# Rbmx2, RNA-binding motif protein, X-linked 2, Mus musculus

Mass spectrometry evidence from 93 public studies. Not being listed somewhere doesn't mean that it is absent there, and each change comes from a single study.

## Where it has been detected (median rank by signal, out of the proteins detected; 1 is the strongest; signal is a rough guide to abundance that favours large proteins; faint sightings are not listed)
* mini-oocytes	rank 1700 of 6000 (1 study)
* cardiomyocytes	rank 1700 of 5500 (1 study)
* peritoneal macrophages	rank 2000 of 6800 (1 study)
* activated CD4+ T cells	rank 1700 of 4600 (2 studies, 1500 to 1800)
* naive CD4+ T cells	rank 1800 of 4200 (2 studies, 1400 to 2100)
* spermatogonia	rank 1900 of 4600 (1 study)
* hepatoma cells	rank 2600 of 8600 (1 study)
* MIN6 cells	rank 2700 of 8300 (1 study)
* pluripotent stem cells	rank 2700 of 7000 (1 study)
* MH22a cells	rank 2900 of 6300 (1 study)
* testis	rank 3600 of 9600 (2 studies, 2000 to 5200)
* inhibitory forebrain neurons	rank 2400 of 3800 (1 study)
* splenic red pulp macrophages	rank 3100 of 6400 (1 study)
* γδT17 cells	rank 3000 of 6100 (1 study)
* T cells	rank 3400 of 6800 (2 studies, 3300 to 3500)
* Hepa 1-6 cells	rank 3700 of 7800 (1 study)
* B16-F10 cells	rank 3600 of 7400 (1 study)
* cultured microglia	rank 3700 of 7000 (1 study)
* CD8+ T cells	rank 3700 of 6900 (8 studies, middle half 3200 to 4100)
* activated splenocytes	rank 3200 of 5000 (1 study)
* embryonic stem cells	rank 3800 of 6800 (7 studies, 1800 to 4800)
* kidney glomerulus	rank 4300 of 8800 (1 study)
* retina	rank 3800 of 6900 (2 studies, 3400 to 4300)
* B cells	rank 4000 of 7500 (1 study)
* cytotoxic T cells	rank 3800 of 6700 (4 studies, 3300 to 4400)
* muscle stem cells	rank 3600 of 5900 (2 studies, 3100 to 4100)
* pancreatic cancer organoids	rank 3500 of 5100 (1 study)
* CD4+ T cells	rank 4000 of 6600 (4 studies, 3500 to 4500)
* embryonic fibroblasts	rank 4300 of 7300 (4 studies, 3700 to 5300)
* hematopoietic progenitor cells	rank 4100 of 6600 (1 study)
* lymph node T cells	rank 4300 of 7000 (1 study)
* activated B cells	rank 4500 of 7800 (2 studies, 3900 to 5200)
* ML-1 cells	rank 4300 of 7000 (1 study)
* BV-2 cells	rank 4400 of 7100 (2 studies, 3800 to 5000)
* microglia	rank 4400 of 7200 (2 studies, 4300 to 4600)
* spleen	rank 4900 of 8600 (2 studies, 4800 to 4900)
* spinal cord macrophages	rank 4800 of 8400 (1 study)
* cortical neurons	rank 4500 of 7000 (2 studies, 3600 to 5400)
* anterior presomitic mesoderm	rank 4800 of 7800 (1 study)
* embryo head	rank 4700 of 7400 (1 study)
* ovary	rank 5000 of 7900 (1 study)
* thymus	rank 5000 of 7900 (2 studies, 4700 to 5400)
* Th2 cells	rank 4800 of 7100 (1 study)
* intestinal epithelial cells	rank 4900 of 7300 (1 study)
* posterior presomitic mesoderm	rank 5000 of 7400 (1 study)
* somites	rank 5200 of 7500 (1 study)
* IMG microglial cells	rank 5500 of 8100 (1 study)
* striatum	rank 5800 of 8800 (1 study)
* lung	rank 6200 of 9700 (1 study)

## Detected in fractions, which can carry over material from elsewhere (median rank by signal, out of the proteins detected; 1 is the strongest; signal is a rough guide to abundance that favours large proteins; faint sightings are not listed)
* embryonic stem cells, chromatin	rank 790 of 6100 (2 studies, 770 to 810)
* pluripotent stem cells, chromatin	rank 1600 of 5600 (1 study)
* embryonic stem cells, nucleus	rank 2000 of 6700 (1 study)

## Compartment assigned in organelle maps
* nucleus, non-chromatin	E14TG2a cells

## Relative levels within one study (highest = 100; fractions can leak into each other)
* fractions of neural stem cells: nucleus 100, cytosol 38, whole 30

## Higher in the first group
* mouse embryonic fibroblasts and early iPSC colonies during reprogramming with Yamanaka factors; CYLD-deficient vs wild-type, day 4 of reprogramming: 1.7x (n=3)

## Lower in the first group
* cytoplasmic fraction of bone marrow cells from INR leukemic mice co-cultured with bone marrow endothelial cells; Compound 27 Elovl1 inhibitor (5 days) vs vehicle: 1.6x (n=3)
* CD8 T cells from spleen of mice; Ant2 knockout vs wild type: 2.4x (n=5)
* EpCAM+ colonic epithelial cells sorted from distal colon of C57BL/6 mice; C. rodentium-attached vs non-attached cells, CRM12 infection at 6 dpi: 1.3x (n=3)
* mouse embryonic fibroblasts and early iPSC colonies during reprogramming with Yamanaka factors; day 3 vs day 0 of reprogramming, CYLD-deficient: 1.6x (n=3)
* mouse EPP2 pancreatic cancer cells with doxycycline-induced Cas9; 50 nM rapamycin (40 h) vs DMSO in Ctu1 knockout cells: 1.6x (n=5)
* mouse embryonic stem cell-derived gastruloids; 48 h vs 0 h: 1.7x (n=3)
* mini-gut organoids grown from mouse Lgr5+ intestinal stem cells in Matrigel; differentiated enterocyte-like state (Wnt inhibition with IWP-2) vs crypt-like state (Wnt stimulation with CHIR99021): 2.7x (n=3)
* mini-gut organoids grown in Matrigel from mouse Lgr5+ intestinal stem cells; differentiated (Wnt inhibition, IWP-2) vs crypt-like (Wnt stimulation, CHIR99021): 2.5x (n=3)
* kidney of C57BL/6J mice; 4 weeks vs 1 week of age: 1.6x (n=10)
* whole lung of C57BL/6 mice; old (24 months) vs young (3 months): quantified only in young (n=4)
* cultured primary mouse mast cells; IgE and IL-4 vs untreated: 2.1x (n=4)
* cultured primary mouse mast cells; IL-4 and IL-33 vs untreated: 1.6x (n=4)
* cultured primary mouse mast cells; IgE, IL-4 and IL-33 vs untreated: 1.7x (n=4)
* oocytes isolated from mouse ovaries; postnatal day 5 vs day 2: 2.6x (n=6)

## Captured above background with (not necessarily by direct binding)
* brain tissue of wild-type and R6/2 Huntington's disease model mice, co-immunoprecipitation; anti-RBM5 rabbit antibody pull-down vs no-antibody control, wild type: quantified only in WT RBM5 rabbit Ab (n=4)
* brain tissue of wild-type and R6/2 Huntington's disease model mice, co-immunoprecipitation; anti-RBM5 mouse antibody pull-down vs no-antibody control, R6/2 model: quantified only in HD RBM5 mouse Ab (n=4)
* streptavidin pull-downs from mouse embryonic stem cells expressing a p300 proximity-labelling fusion; biotin-labelled p300 proximity pull-down vs no-biotin control: quantified only in Plus biotin (n=6)

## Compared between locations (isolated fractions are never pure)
* mouse neural stem cells; nucleus vs whole cell input: 3.3x higher (n=4)
* mouse neural stem cells; nucleus vs cytosol: 2.7x higher (n=4)

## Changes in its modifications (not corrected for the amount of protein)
* S144 phosphorylation (Q8R0F5): mouse NMuMG mammary epithelial cells stably expressing the indicated construct; Fgfr2 lacking exon 18 vs full-length Fgfr2: quantified only in Fgfr2-dE18 (n=4)
* S225 phosphorylation (Q8R0F5): mouse Ba/F3 pro-B cells expressing JAK2; JAK2 V617F vs wild-type JAK2, both untreated: 6.9x lower (n=4)
* S227 phosphorylation (Q8R0F5): mouse Ba/F3 pro-B cells expressing JAK2; JAK2 V617F vs wild-type JAK2, both untreated: 5.1x lower (n=4)
* S227 phosphorylation (Q8R0F5): mouse Ba/F3 pro-B cells expressing JAK2; EPO vs untreated, wild-type JAK2: 4.4x lower (n=4)
* S317 phosphorylation (Q8R0F5): cortex of 4-6 week-old mice; TrkC D240A;D242A knock-in vs wild type: 1.9x lower (n=4)